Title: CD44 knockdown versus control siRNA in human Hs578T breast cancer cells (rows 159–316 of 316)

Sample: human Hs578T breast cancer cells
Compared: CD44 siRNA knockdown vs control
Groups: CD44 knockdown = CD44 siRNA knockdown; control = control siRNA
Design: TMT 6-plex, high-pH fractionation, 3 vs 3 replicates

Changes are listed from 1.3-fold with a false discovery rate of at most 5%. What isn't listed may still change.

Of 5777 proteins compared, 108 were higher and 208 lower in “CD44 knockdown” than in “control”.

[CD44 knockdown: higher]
ACOX3 – Peroxisomal acyl-coenzyme A oxidase 3 — 1.3-fold, 3/3 agree, q=0.004
CHCHD6 – MICOS complex subunit MIC25 — 1.3-fold, 3/3 agree, q=0.02
WNT5A – Protein Wnt-5a — 1.3-fold, 3/3 agree, q=0.009
TYW1 – S-adenosyl-L-methionine-dependent tRNA 4-demethylwyosine synthase TYW1 — 1.3-fold, 3/3 agree, q=0.03
GDAP1 – Ganglioside-induced differentiation-associated protein 1 — 1.3-fold, 3/3 agree, q=0.004
FBXO38 – F-box only protein 38 — 1.3-fold, 3/3 agree, q=0.01
CNN1 – Calponin-1 — 1.3-fold, 3/3 agree, q=0.04
SGPL1 – Sphingosine-1-phosphate lyase 1 — 1.3-fold, 3/3 agree, q=0.03
CACNA2D1 – Voltage-dependent calcium channel subunit alpha-2/delta-1 — 1.3-fold, 3/3 agree, q=0.003
RAB2B – Ras-related protein Rab-2B — 1.3-fold, 3/3 agree, q=0.04
TFB2M – Dimethyladenosine transferase 2, mitochondrial — 1.3-fold, 3/3 agree, q=0.02
SDC1 – Syndecan-1 — 1.3-fold, 3/3 agree, q=0.02
SYNGR2 – Synaptogyrin-2 — 1.3-fold, 3/3 agree, q=0.006
TGFBI – Transforming growth factor-beta-induced protein ig-h3 — 1.3-fold, 3/3 agree, q=0.02
PANX1 – Pannexin-1 — 1.3-fold, 3/3 agree, q=0.02
ADAMTS2 – A disintegrin and metalloproteinase with thrombospondin motifs 2 — 1.3-fold, 3/3 agree, q=0.008
CGREF1 – Cell growth regulator with EF hand domain protein 1 — 1.3-fold, 3/3 agree, q=0.006
ANO8 – Anoctamin-8 — 1.3-fold, 3/3 agree, q=0.03
GNA12 – Guanine nucleotide-binding protein subunit alpha-12 — 1.3-fold, 3/3 agree, q=0.01
IGFBP7 – Insulin-like growth factor-binding protein 7 — 1.3-fold, 3/3 agree, q=0.005
B4GALT7 – Beta-1,4-galactosyltransferase 7 — 1.3-fold, 3/3 agree, q=0.02
COL5A1 – Collagen alpha-1(V) chain — 1.3-fold, 3/3 agree, q=0.006
NTM – Neurotrimin — 1.3-fold, 3/3 agree, q=0.01
POTEF – POTE ankyrin domain family member F — 1.3-fold, 3/3 agree, q=0.01
GSTK1 – Glutathione S-transferase kappa 1 — 1.3-fold, 3/3 agree, q=0.02
PCNX3 – Pecanex-like protein 3 — 1.3-fold, 3/3 agree, q=0.005
SNX19 – Sorting nexin-19 — 1.3-fold, 3/3 agree, q=0.04
PRR3 – Proline-rich protein 3 — 1.3-fold, 3/3 agree, q=0.01
ZCCHC3 – Zinc finger CCHC domain-containing protein 3 — 1.3-fold, 3/3 agree, q=0.007

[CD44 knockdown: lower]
NQO1 – NAD(P)H dehydrogenase [quinone] 1 — 1.5-fold, 3/3 agree, q=0.04
KIF20A – Kinesin-like protein KIF20A — 1.5-fold, 3/3 agree, q=0.0006
EPB41L1 – Band 4.1-like protein 1 — 1.5-fold, 3/3 agree, q=0.002
ABR – Active breakpoint cluster region-related protein — 1.5-fold, 3/3 agree, q=0.007
CEP44 – Centrosomal protein of 44 kDa — 1.5-fold, 3/3 agree, q=0.001
ZNF24 – Zinc finger protein 24 — 1.5-fold, 3/3 agree, q=0.002
IGF2BP2 – Insulin-like growth factor 2 mRNA-binding protein 2 — 1.5-fold, 3/3 agree, q=0.001
HMGN2 – Non-histone chromosomal protein HMG-17 — 1.5-fold, 3/3 agree, q=0.002
C7orf25 – UPF0415 protein C7orf25 — 1.5-fold, 3/3 agree, q=0.02
PLK1 – Serine/threonine-protein kinase PLK1 — 1.5-fold, 3/3 agree, q=0.0005
PPIG – Peptidyl-prolyl cis-trans isomerase G — 1.5-fold, 3/3 agree, q=0.002
SHCBP1 – SHC SH2 domain-binding protein 1 — 1.5-fold, 3/3 agree, q=0.001
SH3KBP1 – SH3 domain-containing kinase-binding protein 1 — 1.5-fold, 3/3 agree, q=0.04
ZBTB20 – Zinc finger and BTB domain-containing protein 20 — 1.5-fold, 3/3 agree, q=0.003
KIF15 – Kinesin-like protein KIF15 — 1.5-fold, 3/3 agree, q=0.003
BTN3A2 – Butyrophilin subfamily 3 member A2 — 1.5-fold, 3/3 agree, q=0.01
TGOLN2 – Trans-Golgi network integral membrane protein 2 — 1.5-fold, 3/3 agree, q=0.02
CBX5 – Chromobox protein homolog 5 — 1.5-fold, 3/3 agree, q=0.001
TMBIM6 – Bax inhibitor 1 — 1.5-fold, 3/3 agree, q=0.006
PLPP3 – Phospholipid phosphatase 3 — 1.5-fold, 3/3 agree, q=0.007
GATAD2B – Transcriptional repressor p66-beta — 1.5-fold, 3/3 agree, q=0.001
H1-0 – Histone H1.0 — 1.5-fold, 3/3 agree, q=0.02
UHRF1 – E3 ubiquitin-protein ligase UHRF1 — 1.4-fold, 3/3 agree, q=0.002
NFIB – Nuclear factor 1 — 1.4-fold, 3/3 agree, q=0.005
ANO6 – Anoctamin-6 — 1.4-fold, 3/3 agree, q=0.002
FAS – Tumor necrosis factor receptor superfamily member 6 — 1.4-fold, 3/3 agree, q=0.004
CTDSPL2 – CTD small phosphatase-like protein 2 — 1.4-fold, 3/3 agree, q=0.004
FTL – Ferritin light chain — 1.4-fold, 3/3 agree, q=0.04
TCEA1 – Transcription elongation factor A protein 1 — 1.4-fold, 3/3 agree, q=0.03
PTN – Pleiotrophin — 1.4-fold, 3/3 agree, q=0.002
AURKA – Aurora kinase A — 1.4-fold, 3/3 agree, q=0.001
KIF23 – Kinesin-like protein KIF23 — 1.4-fold, 3/3 agree, q=0.001
ATAD2 – ATPase family AAA domain-containing protein 2 — 1.4-fold, 3/3 agree, q=0.002
RBPJ – Recombining binding protein suppressor of hairless — 1.4-fold, 3/3 agree, q=0.002
NCAM1 – Neural cell adhesion molecule 1 — 1.4-fold, 3/3 agree, q=0.006
TACC3 – Transforming acidic coiled-coil-containing protein 3 — 1.4-fold, 3/3 agree, q=0.006
IBTK – Inhibitor of Bruton tyrosine kinase — 1.4-fold, 3/3 agree, q=0.006
SLC4A7 – Sodium bicarbonate cotransporter 3 — 1.4-fold, 3/3 agree, q=0.002
ZFP91 – E3 ubiquitin-protein ligase ZFP91 — 1.4-fold, 3/3 agree, q=0.001
EIF5B – Eukaryotic translation initiation factor 5B — 1.4-fold, 3/3 agree, q=0.001
FOSL1 – Fos-related antigen 1 — 1.4-fold, 3/3 agree, q=0.002
RDX – Radixin — 1.4-fold, 3/3 agree, q=0.004
HSPH1 – Heat shock protein 105 kDa — 1.4-fold, 3/3 agree, q=0.006
NSRP1 – Nuclear speckle splicing regulatory protein 1 — 1.4-fold, 3/3 agree, q=0.002
ERGIC2 – Endoplasmic reticulum-Golgi intermediate compartment protein 2 — 1.4-fold, 3/3 agree, q=0.004
PAK2 – Serine/threonine-protein kinase PAK 2 — 1.4-fold, 3/3 agree, q=0.02
CHD1 – Chromodomain-helicase-DNA-binding protein 1 — 1.4-fold, 3/3 agree, q=0.007
PRR11 – Proline-rich protein 11 — 1.4-fold, 3/3 agree, q=0.02
CD82 – CD82 antigen — 1.4-fold, 3/3 agree, q=0.01
FNBP1L – Formin-binding protein 1-like — 1.4-fold, 3/3 agree, q=0.05
TEAD1 – Transcriptional enhancer factor TEF-1 — 1.4-fold, 3/3 agree, q=0.005
CDK5RAP2 – CDK5 regulatory subunit-associated protein 2 — 1.4-fold, 3/3 agree, q=0.007
H2AZ1 – Histone H2A.Z — 1.4-fold, 3/3 agree, q=0.003
PCNA – Proliferating cell nuclear antigen — 1.4-fold, 3/3 agree, q=0.02
NCAPG – Condensin complex subunit 3 — 1.4-fold, 3/3 agree, q=0.007
TK1 – Thymidine kinase, cytosolic — 1.4-fold, 3/3 agree, q=0.001
COQ6 – Ubiquinone biosynthesis monooxygenase COQ6, mitochondrial — 1.4-fold, 3/3 agree, q=0.002
JUN – Transcription factor Jun — 1.4-fold, 3/3 agree, q=0.004
RAB11FIP1 – Rab11 family-interacting protein 1 — 1.4-fold, 3/3 agree, q=0.02
ADAM10 – Disintegrin and metalloproteinase domain-containing protein 10 — 1.4-fold, 3/3 agree, q=0.002
CADM1 – Cell adhesion molecule 1 — 1.4-fold, 3/3 agree, q=0.01
NEK7 – Serine/threonine-protein kinase Nek7 — 1.4-fold, 3/3 agree, q=0.02
SPIN1 – Spindlin-1 — 1.4-fold, 3/3 agree, q=0.001
PRIM2 – DNA primase large subunit — 1.4-fold, 3/3 agree, q=0.02
TRIP13 – Pachytene checkpoint protein 2 homolog — 1.4-fold, 3/3 agree, q=0.003
WDR41 – WD repeat-containing protein 41 — 1.4-fold, 3/3 agree, q=0.005
CIT – Citron Rho-interacting kinase — 1.4-fold, 3/3 agree, q=0.003
ITGA2 – Integrin alpha-2 — 1.4-fold, 3/3 agree, q=0.01
GTPBP2 – GTP-binding protein 2 — 1.4-fold, 3/3 agree, q=0.004
CELF1 – CUG triplet repeat, RNA binding protein 1, isoform CRA_c — 1.4-fold, 3/3 agree, q=0.002
NUCKS1 – Nuclear ubiquitous casein and cyclin-dependent kinase substrate 1 — 1.4-fold, 3/3 agree, q=0.002
PXK – PX domain-containing protein kinase-like protein — 1.4-fold, 3/3 agree, q=0.004
SH2D4A – SH2 domain-containing protein 4A — 1.4-fold, 3/3 agree, q=0.05
WWTR1 – WW domain-containing transcription regulator protein 1 — 1.4-fold, 3/3 agree, q=0.007
CKS2 – Cyclin-dependent kinases regulatory subunit 2 — 1.4-fold, 3/3 agree, q=0.01
HAUS6 – HAUS augmin-like complex subunit 6 — 1.4-fold, 3/3 agree, q=0.009
BRD3 – Bromodomain-containing protein 3 — 1.4-fold, 3/3 agree, q=0.009
UPF3B – Regulator of nonsense transcripts 3B — 1.4-fold, 3/3 agree, q=0.004
DEK – Protein DEK — 1.4-fold, 3/3 agree, q=0.01
NCOA7 – Nuclear receptor coactivator 7 — 1.4-fold, 3/3 agree, q=0.04
CDYL – Chromodomain Y-like protein — 1.4-fold, 3/3 agree, q=0.01
AKR1C3 – Aldo-keto reductase family 1 member C3 — 1.4-fold, 3/3 agree, q=0.04
MANEA – Glycoprotein endo-alpha-1,2-mannosidase — 1.4-fold, 3/3 agree, q=0.01
ZNF532 – Zinc finger protein 532 — 1.4-fold, 3/3 agree, q=0.004
ZC3H11A – Zinc finger CCCH domain-containing protein 11A — 1.4-fold, 3/3 agree, q=0.004
MAFG – Transcription factor MafG — 1.4-fold, 3/3 agree, q=0.006
SPAG5 – Sperm-associated antigen 5 — 1.4-fold, 3/3 agree, q=0.003
POLD2 – DNA polymerase delta subunit 2 — 1.4-fold, 3/3 agree, q=0.01
POLD3 – DNA polymerase delta subunit 3 — 1.4-fold, 3/3 agree, q=0.04
DIAPH3 – Protein diaphanous homolog 3 — 1.4-fold, 3/3 agree, q=0.01
GLYR1 – Cytokine-like nuclear factor N-PAC — 1.4-fold, 3/3 agree, q=0.007
SMC4 – Structural maintenance of chromosomes protein 4 — 1.4-fold, 3/3 agree, q=0.006
CDK1 – Cyclin-dependent kinase 1 — 1.4-fold, 3/3 agree, q=0.003
YES1 – Tyrosine-protein kinase Yes — 1.4-fold, 3/3 agree, q=0.005
ECE1 – Endothelin-converting enzyme 1 — 1.4-fold, 3/3 agree, q=0.006
FRMD3 – FERM domain-containing protein 3 — 1.3-fold, 3/3 agree, q=0.006
H3-3A – Histone H3.3 — 1.3-fold, 3/3 agree, q=0.01
PLAUR – Urokinase plasminogen activator surface receptor — 1.3-fold, 3/3 agree, q=0.002
RIF1 – Telomere-associated protein RIF1 — 1.3-fold, 3/3 agree, q=0.002
GALNT7 – N-acetylgalactosaminyltransferase 7 — 1.3-fold, 3/3 agree, q=0.002
BLMH – Bleomycin hydrolase — 1.3-fold, 3/3 agree, q=0.04
EDF1 – Endothelial differentiation-related factor 1 — 1.3-fold, 3/3 agree, q=0.02
ARID4B – AT-rich interactive domain-containing protein 4B — 1.3-fold, 3/3 agree, q=0.02
CEP97 – Centrosomal protein of 97 kDa — 1.3-fold, 3/3 agree, q=0.04
SLC43A3 – Equilibrative nucleobase transporter 1 — 1.3-fold, 3/3 agree, q=0.02
HAUS5 – HAUS augmin-like complex subunit 5 — 1.3-fold, 3/3 agree, q=0.01
HINT3 – Adenosine 5'-monophosphoramidase HINT3 — 1.3-fold, 3/3 agree, q=0.02
PURB – Transcriptional regulator protein Pur-beta — 1.3-fold, 3/3 agree, q=0.002
PDE1C – Dual specificity calcium/calmodulin-dependent 3',5'-cyclic nucleotide phosphodiesterase 1C — 1.3-fold, 3/3 agree, q=0.05
TMEM67 – Meckelin — 1.3-fold, 3/3 agree, q=0.04
EZH2 – Histone-lysine N-methyltransferase EZH2 — 1.3-fold, 3/3 agree, q=0.006
SV2A – Synaptic vesicle glycoprotein 2A — 1.3-fold, 3/3 agree, q=0.003
SCAF11 – Protein SCAF11 — 1.3-fold, 3/3 agree, q=0.006
PBXIP1 – Pre-B-cell leukemia transcription factor-interacting protein 1 — 1.3-fold, 3/3 agree, q=0.02
CASP4 – Caspase-4 — 1.3-fold, 3/3 agree, q=0.03
MTHFD2 – Bifunctional methylenetetrahydrofolate dehydrogenase/cyclohydrolase, mitochondrial — 1.3-fold, 3/3 agree, q=0.02
FLYWCH1 – FLYWCH-type zinc finger-containing protein 1 — 1.3-fold, 3/3 agree, q=0.006
KIF22 – Kinesin-like protein KIF22 — 1.3-fold, 3/3 agree, q=0.004
DDX6 – Probable ATP-dependent RNA helicase DDX6 — 1.3-fold, 3/3 agree, q=0.008
APOBEC3B – DNA dC->dU-editing enzyme APOBEC-3B — 1.3-fold, 3/3 agree, q=0.008
ASS1 – Argininosuccinate synthase — 1.3-fold, 3/3 agree, q=0.05
NDE1 – Nuclear distribution protein nudE homolog 1 — 1.3-fold, 3/3 agree, q=0.02
STK38 – Serine/threonine-protein kinase 38 — 1.3-fold, 3/3 agree, q=0.03
TMA16 – Translation machinery-associated protein 16 — 1.3-fold, 3/3 agree, q=0.002
ANPEP – Aminopeptidase N — 1.3-fold, 3/3 agree, q=0.03
SARAF – Store-operated calcium entry-associated regulatory factor — 1.3-fold, 3/3 agree, q=0.007
AIMP1 – Aminoacyl tRNA synthase complex-interacting multifunctional protein 1 — 1.3-fold, 3/3 agree, q=0.007
SFXN1 – Sideroflexin-1 — 1.3-fold, 3/3 agree, q=0.04
TMPO – Lamina-associated polypeptide 2, isoform alpha — 1.3-fold, 3/3 agree, q=0.008